Title: Glycine max LOC100788218 (RNA helicase)

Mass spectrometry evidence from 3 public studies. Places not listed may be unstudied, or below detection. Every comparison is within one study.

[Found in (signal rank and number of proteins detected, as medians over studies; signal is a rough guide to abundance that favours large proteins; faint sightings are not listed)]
- root | no. 63 of 5500 (1 study)
- seed | no. 240 of 3500 (1 study)
- alternative protein food | no. 370 of 4300 (1 study)